TG 12:0_12:0_12:0

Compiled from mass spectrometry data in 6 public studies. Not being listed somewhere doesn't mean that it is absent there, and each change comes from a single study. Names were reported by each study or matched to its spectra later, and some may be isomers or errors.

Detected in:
- head (Drosophila melanogaster)	1 study
- bone (Homo sapiens)	1 study
- A375 cells (Homo sapiens)	1 study
- small intestine contents (Mus musculus)	1 study
- lung (Mus musculus)	1 study
- lung (Mus musculus with Mycobacterium tuberculosis)	1 study
- blood serum (Mus musculus)	1 study

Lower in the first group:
- serum of 6-week-old female CB-17 SCID mice; high-fat diet vs normal diet: 2.6x (n=5)